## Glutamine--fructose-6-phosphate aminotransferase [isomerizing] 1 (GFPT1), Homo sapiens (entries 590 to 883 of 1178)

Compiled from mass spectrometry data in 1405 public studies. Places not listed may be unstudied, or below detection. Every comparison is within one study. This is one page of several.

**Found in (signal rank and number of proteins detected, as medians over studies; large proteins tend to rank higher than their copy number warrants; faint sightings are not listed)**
memory T cells | #1400 of 5500 (1 study)
DKFZ-BT66 cells | #1400 of 5700 (1 study)
kidney | #1200 of 4200 (4 studies, 940 to 1600)
MOLM-13 cells | #1400 of 5800 (3 studies, 1300 to 1600)
intestine | #910 of 2400 (2 studies, 420 to 1400)
endometrial organoids | #610 of 1100 (1 study)
NCI-H292 cells | #840 of 2000 (1 study)
DAOY cells | #1400 of 5900 (2 studies, 810 to 2100)
endothelial colony forming cells | #1700 of 8300 (1 study)
epithelial cells | #1000 of 2900 (1 study)
BT40 cells | #1300 of 4600 (1 study)
chorionic villi | #530 of 770 (1 study)
ML-2 cells | #1500 of 5800 (1 study)
pericytes (Homo sapiens with Severe acute respiratory syndrome coronavirus 2) | #1600 of 6500 (1 study)
OCI-AML3 cells | #1300 of 4300 (3 studies, 1100 to 1400)
induced regulatory T cells | #1100 of 3500 (1 study)
CHP-212 cells | #840 of 1900 (1 study)
JSQ-3 cells | #1100 of 3300 (1 study)
gingival crevicular fluid (Homo sapiens with microbial community) | #960 of 2500 (1 study)
acute myeloid leukemia cells | #1300 of 4300 (1 study)
craniopharyngioma | #1200 of 3600 (1 study)
HEK293A cells | #1300 of 4400 (1 study)
iPSC-derived neurons | #1600 of 6800 (6 studies, 940 to 2600)
endometrium | #1200 of 4000 (1 study)
lung microvascular endothelial cells | #1300 of 4600 (1 study)
LX-2 cells | #1700 of 7300 (2 studies, 1400 to 2000)
alveolar type 2 epithelial cells | #1000 of 2600 (1 study)
KG-1a cells | #1500 of 6000 (1 study)
hippocampal graft (Homo sapiens with Mus musculus) | #1700 of 7600 (1 study)
HCC38 cells | #620 of 960 (1 study)
pancreatic tumor stroma | #880 of 1900 (1 study)
naive T cells | #1500 of 5400 (1 study)
pluripotent stem cell-derived neurons | #1300 of 4100 (1 study)
granulosa cells | #1300 of 4000 (4 studies, 830 to 1900)
CD8+ CAR-T cells | #1600 of 6400 (1 study)
HCC1937 cells | #1300 of 4100 (1 study)
OVCAR-3 cells | #1900 of 8700 (2 studies, 1400 to 2300)
MEG-01 cells | #1700 of 7300 (2 studies, 780 to 2700)
sweat | #630 of 940 (1 study)
myotubes | #1000 of 2500 (3 studies, 680 to 1200)
circulating osteoprogenitor cells | #1100 of 2900 (1 study)
OCI-AML2 cells | #1500 of 5200 (2 studies)
ME-1 cells | #1600 of 5800 (1 study)
kidney tubules | #1500 of 5000 (1 study)
iPSC-derived microglia | #1700 of 6500 (3 studies, 940 to 2000)
DKFZ-BT40 cells | #1600 of 5600 (1 study)
urinary bladder | #1200 of 3100 (2 studies, 360 to 2000)
NCI-H23 cells | #1600 of 6100 (2 studies, 790 to 2500)
oral squamous cell carcinoma | #1400 of 4600 (1 study)
OMM2.3 cells | #1200 of 3300 (1 study)
olfactory mucosa | #1200 of 3300 (1 study)
KG-1 cells | #1700 of 6000 (1 study)
CD8+ T cells | #1100 of 2800 (2 studies, 1100 to 1200)
cardiac microtissue | #1200 of 3300 (1 study)
IMR-32 cells | #1200 of 3200 (1 study)
SK-N-BE(2) cells | #1800 of 6600 (2 studies, 1100 to 2400)
EOL-1 cells | #1700 of 5900 (1 study)
tonsil | #1300 of 3600 (2 studies, 1200 to 1400)
MD55A3 cells | #1900 of 7700 (1 study)
low-density neutrophils | #1300 of 3200 (1 study)
thyroid | #970 of 1900 (1 study)
SiHa cells | #840 of 1400 (1 study)
breast cell lines | #1100 of 2300 (1 study)
hCMEC/D3 cells | #1600 of 5500 (2 studies, 1600 to 1700)
Huh7 xenograft tumor (Homo sapiens with Mus musculus) | #1500 of 4400 (1 study)
iPSC-derived skeletal muscle cells | #760 of 1200 (1 study)
tumor interstitial fluid | #1100 of 2200 (1 study)
infrarenal aorta | #1100 of 2300 (1 study)
LGG275 astrocytoma cells | #1600 of 5300 (1 study)
placenta | #910 of 1600 (3 studies, 560 to 1700)
SK-MEL-239 cells | #1600 of 4700 (1 study)
bile duct | #1600 of 4600 (1 study)
OCI-AML5 cells | #1800 of 5900 (1 study)
fibroblastic foci | #1200 of 2700 (1 study)
HepaRG cells | #1100 of 2200 (3 studies, 850 to 1300)
AML cells | #1800 of 5800 (4 studies, 510 to 3200)
head and neck squamous cell carcinoma tumor | #2300 of 9200 (1 study)
thrombus | #1200 of 2300 (1 study)
peripheral blood mononuclear cells | #1900 of 6100 (4 studies, 1400 to 2500)
organotypic epidermis | #2000 of 6700 (1 study)
HD-MB03 cells | #1600 of 4300 (2 studies, 1300 to 1900)
MCF10A cells | #1400 of 3400 (11 studies, middle half 880 to 1500)
gastric tumor stroma | #960 of 1500 (1 study)
CD3+ T cells | #1400 of 3100 (1 study)
monocytes (Homo sapiens with Zika virus) | #1300 of 2800 (1 study)
MV4-11 cells | #2000 of 6700 (5 studies, 1400 to 2900)
sonicate fluid | #1300 of 2700 (1 study)
brain organoids (Homo sapiens with Oropouche virus) | #1800 of 5200 (1 study)
SK-N-SH cells (Homo sapiens with West Nile virus) | #1400 of 3200 (1 study)
sputum | #1100 of 1800 (1 study)
EBC-1 cells | #2100 of 7100 (1 study)
QH cells | #1500 of 3500 (1 study)
monocytes | #1300 of 2800 (1 study)
bronchoalveolar lavage fluid | #1700 of 4600 (1 study)
tumor-associated macrophages | #1700 of 4700 (2 studies, 700 to 2800)
skull bone marrow | #1700 of 4300 (1 study)
skin organoid epidermis | #2100 of 7100 (1 study)
germinal vesicle oocytes | #2000 of 6000 (1 study)
heart left ventricle | #2100 of 6800 (2 studies, 2000 to 2200)
lymph node | #1200 of 2000 (1 study)
carotid atherosclerotic plaque | #1400 of 3000 (2 studies, 1100 to 1700)
bone marrow plasma cells | #1600 of 3900 (1 study)
coronary artery endothelial cells | #1800 of 4700 (3 studies, 1300 to 2200)
SK-N-SH cells (Homo sapiens with Japanese encephalitis virus) | #1500 of 3200 (1 study)
bile | #1200 of 2000 (2 studies, 1000 to 1300)
mural thrombus | #1100 of 1700 (1 study)
UPMD2 cells | #1500 of 3200 (1 study)
SU-DIPGXIII cells | #1400 of 2600 (1 study)
outer annulus fibrosus | #1000 of 1500 (1 study)
iPSC-derived dopaminergic neurons | #2500 of 8800 (1 study)
astrocytes (Homo sapiens with Severe acute respiratory syndrome coronavirus 2) | #2000 of 5600 (1 study)
H1975 cells | #1500 of 3000 (1 study)
VM-Cub-1 cells | #1300 of 2400 (1 study)
high-grade glioma | #1800 of 4600 (1 study)
internal thoracic artery endothelial cells | #1500 of 3000 (1 study)
vertebra bone marrow | #2000 of 5400 (1 study)
astrocytes | #1700 of 4000 (3 studies, 780 to 2100)
patient-derived glioblastoma cells | #1700 of 4100 (1 study)
blood neutrophils | #1800 of 4100 (7 studies, 1200 to 2700)
pelvis bone marrow | #2000 of 5500 (1 study)
SK-N-BE(2)-C cells | #1900 of 4700 (1 study)
skull | #1800 of 4200 (2 studies, 1300 to 2400)
pelvis | #2100 of 5400 (1 study)
double-positive cells | #2100 of 5800 (1 study)
appendix | #1300 of 2000 (1 study)
platelets | #1700 of 3800 (2 studies, 1300 to 2100)
H1688 cells | #1300 of 2200 (1 study)
amnion | #1300 of 2100 (1 study)
pancreatic cancer cell lines | #1700 of 3500 (1 study)
BT12 cells | #1400 of 2400 (1 study)
NLF cells | #1700 of 3600 (1 study)
PEO1 cells | #2300 of 6300 (1 study)
colon submucosa/wall | #1600 of 3000 (1 study)
HCT-15 cells | #2200 of 5900 (2 studies, 510 to 3900)
thoracic aorta | #2400 of 6800 (1 study)
NBL-S cells | #1900 of 3900 (1 study)
myocardium | #2300 of 6000 (1 study)
skin-derived mast cells | #1900 of 4100 (1 study)
OV231 cells | #2600 of 7200 (1 study)
vertebra | #2300 of 5700 (1 study)
BE(2)-C cells | #2300 of 5400 (2 studies, 1200 to 3400)
astrocytes (Homo sapiens with Human immunodeficiency virus 1 with Severe acute respiratory syndrome coronavirus 2) | #2300 of 5600 (1 study)
conventional CD4+ T cells | #1700 of 3000 (1 study)
kidney organoids | #1900 of 3800 (2 studies, 1400 to 2400)
medulloblastoma tumor | #2800 of 8300 (1 study)
neurons | #2400 of 5800 (1 study)
esophageal epithelium | #1600 of 2500 (1 study)
mitral valve | #1700 of 3000 (1 study)
1411H cells | #1400 of 2100 (1 study)
cortical neurons | #1500 of 2200 (1 study)
glioblastoma tumor | #1800 of 3100 (1 study)
ventricular zone | #1600 of 2600 (1 study)
skin | #1900 of 3400 (9 studies, middle half 1500 to 2000)
Burkitt lymphoma tumor | #2200 of 4900 (1 study)
regulatory T cells | #1800 of 3100 (1 study)
amniotic fluid cells | #1700 of 2700 (1 study)
imBMEP-A cells | #1900 of 3500 (1 study)
SK-N-SH cells | #1900 of 3300 (1 study)
white matter | #2300 of 5200 (2 studies, 1900 to 2800)
differentiated neurons | #1800 of 3200 (1 study)
hematopoietic stem cells | #1900 of 3500 (1 study)
brain | #2500 of 5700 (2 studies, 2200 to 2800)
medulloblastoma | #2900 of 7700 (2 studies, 2800 to 3000)
adrenal medulla | #1600 of 2400 (1 study)
HEK293T cells (Homo sapiens with Severe acute respiratory syndrome coronavirus 2) | #2400 of 5200 (1 study)
CD34+ hematopoietic stem/progenitor cells | #2800 of 7000 (1 study)
heart | #2000 of 3500 (2 studies, 1700 to 2200)
interventricular septum | #2500 of 5400 (1 study)
CuFi-5 cells | #2000 of 3700 (1 study)
stratum corneum | #2000 of 3500 (1 study)
Purkinje cells | #1900 of 3400 (1 study)
intermediate monocytes | #2100 of 4100 (1 study)
cardiac organoids | #2100 of 3900 (1 study)
epidermis of skin equivalent | #2000 of 3700 (1 study)
left atrium | #2500 of 5300 (1 study)
frontal lobe | #1900 of 2900 (1 study)
prefrontal cortex | #3200 of 8500 (1 study)
diffuse intrinsic pontine glioma cells | #2000 of 3300 (1 study)
neutrophils | #2000 of 3100 (4 studies, 1600 to 2300)
meninges | #2000 of 3100 (1 study)
frontal cortex | #2700 of 5500 (2 studies, 2100 to 3200)
teratoma | #2100 of 3400 (1 study)
soleus muscle | #2800 of 5800 (1 study)
Flp-In T-REx 293 cells | #3400 of 8300 (1 study)
left ventricle | #2600 of 5000 (5 studies, 720 to 3500)
adipose tissue mast cells | #2000 of 3000 (1 study)
right atrium | #2800 of 5200 (2 studies, 2700 to 2900)
leukemic stem/progenitor cells | #3500 of 7800 (1 study)
CA1 region of hippocampus | #3000 of 5300 (1 study)
hippocampus | #3000 of 5300 (1 study)
aortic valve | #2600 of 3800 (1 study)
peripheral blood leukemia cells | #3200 of 5600 (3 studies, 2300 to 3700)
peripheral blood AML blasts | #3200 of 5500 (1 study)
intracellular in epithelial cells (Pseudomonas aeruginosa with Homo sapiens) | #2800 of 4200 (1 study)
mobilized peripheral blood CD34+ cells | #4000 of 8300 (1 study)
MUTZ-3 cells | #2800 of 4200 (1 study)
anterior lens capsule | #3300 of 5500 (1 study)
temporal cortex | #3500 of 5300 (1 study)
cerebral cortex | #3800 of 5600 (3 studies, 2600 to 3800)

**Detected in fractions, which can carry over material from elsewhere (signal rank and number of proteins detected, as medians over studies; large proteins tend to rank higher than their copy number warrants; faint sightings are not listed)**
DiFi cells, extracellular nanoparticles | #37 of 1300 (1 study)
Huh7 cells, cytoplasm | #140 of 5700 (1 study)
fibroblasts, cytosol | #150 of 6100 (1 study)
fibroblasts, cytosol (Homo sapiens with Murine respirovirus) | #150 of 5900 (1 study)
naive pluripotent stem cells, chromatin | #170 of 5600 (1 study)
MHCC97L cells, extracellular vesicles | #92 of 1500 (1 study)
MIHA cells, extracellular vesicles | #100 of 1800 (1 study)
trophectoderm stem cells, nanovesicles | #150 of 2100 (1 study)
MRC-5 cells, membranes | #110 of 870 (1 study)
MHCCLM3 cells, extracellular vesicles | #140 of 1500 (1 study)
K562 cells, NP-40-soluble fraction | #280 of 5400 (1 study)
HT-1197 cells, amyloid fraction | #150 of 1500 (1 study)
LoVo cells, extracellular vesicles | #180 of 2000 (1 study)
EBV B lymphoblastoid cells, cell surface | #210 of 2700 (1 study)
HUVEC, extracellular matrix deposit | #170 of 1700 (1 study)
IMR-90 cells, soluble fraction | #350 of 7100 (1 study)
MDA-MB-231 cells, sheddome supernatant | #190 of 2100 (1 study)
ARH-77 cells, cell surface | #220 of 2500 (1 study)
plasma cells, cell surface | #280 of 3500 (1 study)
AMO-1 cells, cell surface | #250 of 2600 (3 studies, 130 to 290)
MM.1S cells, cell surface | #270 of 2900 (1 study)
breast fibroblasts, extracellular vesicles | #170 of 1100 (1 study)
K562 cells, lysosomal insoluble fraction | #300 of 3600 (1 study)
pancreatic cancer stem cells, culture medium | #200 of 1400 (1 study)
pancreatic cancer cells, culture medium | #190 of 1300 (1 study)
L363 cells, cell surface | #310 of 3000 (1 study)
virions (Zaire ebolavirus with Homo sapiens) | #330 of 3300 (1 study)
IMR-90 cells, insoluble fraction | #490 of 7300 (1 study)
virions (Human betaherpesvirus 5 with Homo sapiens) | #280 of 2300 (2 studies, 250 to 320)
Caco-2 cells, extracellular vesicles | #240 of 1700 (1 study)
COLO 205 cells, extracellular vesicles | #280 of 2100 (1 study)
HT-29 cells, extracellular vesicles | #300 of 2300 (1 study)
MT-2 cells, culture medium (Homo sapiens with human T-lymphotropic virus 1) | #180 of 830 (1 study)
MDA-MB-468 cells, culture medium | #320 of 2400 (1 study)
HBEC34-KT cells, culture medium | #470 of 5000 (1 study)
MDA-MB-231 cells, exosomes | #150 of 530 (1 study)
gastric mucus, mucus | #210 of 970 (1 study)
engineered vascular tissue, ECM-enriched extract (guanidine) | #600 of 7800 (1 study)
MDA-MB-231 cells, cytosol | #450 of 4200 (1 study)
HCT116 cells, cytoplasm | #380 of 3000 (2 studies, 170 to 590)
primary NK cells, extracellular vesicles | #300 of 1700 (1 study)
trophectoderm stem cells, extracellular vesicles | #340 of 2300 (1 study)
Caco-2 cells, culture medium | #330 of 2100 (2 studies, 250 to 410)
16HBE14o- cells, microvesicles | #450 of 3800 (1 study)
NCI-H358 cells in decellularized lung scaffold, extracellular matrix extract (Homo sapiens with Rattus norvegicus) | #420 of 3000 (1 study)
seminal plasma, extracellular vesicles | #370 of 2200 (1 study)
RPMI 8226 cells, cell surface | #440 of 2900 (2 studies, 430 to 450)
iPSC-derived cortical neurons, insoluble fraction | #460 of 3200 (1 study)
PC-3 cells, extracellular vesicles | #490 of 3600 (1 study)
HEK293T cells, gel filtration complex fractions | #320 of 1500 (1 study)
HEK293 cells, cytosol | #490 of 3500 (1 study)
SUP-B15 cells, cell surface | #410 of 2300 (1 study)
placenta, extracellular matrix | #280 of 1100 (1 study)
LAPC-4 cells, extracellular vesicles | #630 of 5600 (1 study)
HCT116 cells, extracellular vesicles | #360 of 1800 (1 study)
PANC-1 cells, extracellular vesicles | #430 of 2500 (1 study)
NCI-H358 tumoroids, extracellular matrix extract | #440 of 2500 (1 study)
SEM cells, cell surface | #430 of 2400 (1 study)
LoVo cells, culture medium | #410 of 2100 (1 study)
urine, extracellular vesicles | #380 of 1700 (1 study)
LNCaP cells, extracellular vesicles | #560 of 3800 (1 study)
foreskin fibroblasts, cytoplasm | #700 of 5900 (1 study)
breast adipose tissue, extracellular vesicles | #430 of 2300 (1 study)
HT-29 cells, culture medium | #430 of 2200 (1 study)
engineered vascular tissue, soluble extract | #830 of 8100 (1 study)
HEK293F cells, cytoplasm | #700 of 5700 (1 study)
MEG-01 cells, secretome | #450 of 2300 (1 study)
BV-173 cells, cell surface | #470 of 2500 (1 study)
keratinocytes, integrin adhesion complexes | #360 of 1500 (1 study)
HEK293T cells, REEP5-positive ER membrane vesicles | #580 of 3700 (1 study)
16HBE14o- cells, microvesicles (Homo sapiens with Mycobacteroides abscessus) | #650 of 4500 (1 study)
LN-308 cells, culture medium | #310 of 1100 (1 study)
SW480 cells, extracellular vesicles | #430 of 2000 (1 study)
KM12L4a cells, culture medium | #510 of 2700 (1 study)
pancreatic stellate cells, culture medium | #450 of 2100 (1 study)
MDA-MB-231 cells, culture medium | #530 of 2800 (2 studies, 290 to 770)
HUVEC, culture medium | #550 of 3100 (1 study)
TOM-1 cells, cell surface | #480 of 2300 (1 study)
RKO cells, culture medium | #480 of 2200 (1 study)
Jurkat cells, extracellular vesicles | #670 of 4100 (2 studies, 410 to 930)
fetal cortex cerebroids, insoluble extracellular matrix fraction | #520 of 2500 (1 study)
AC16 cells, extracellular vesicles | #470 of 2000 (1 study)
cancer-associated fibroblasts, culture medium | #680 of 4100 (1 study)
pancreatic cancer cell lines, culture medium | #680 of 4100 (1 study)
MCF-7 cells, extracellular vesicles | #490 of 2100 (3 studies, 370 to 690)
lung cancer cell lines, culture medium | #700 of 4100 (1 study)
HEK293T cells, microsomes | #880 of 6400 (1 study)
HIPEC cells, extracellular vesicles (Homo sapiens with Human betaherpesvirus 5) | #540 of 2300 (1 study)
colorectal cancer cell lines, culture medium | #730 of 4100 (1 study)
stomach, ultrafiltrate below 10 kDa | #470 of 1700 (1 study)
KOPN-8 cells, cell surface | #540 of 2100 (1 study)
bronchial epithelial cells, mucus | #740 of 4000 (1 study)
RPE1 cells, DNA-protein cross-links | #570 of 2200 (1 study)
HEK293F cells, cytosol | #650 of 2900 (1 study)
vascular smooth muscle cells, extracellular vesicles | #770 of 3900 (1 study)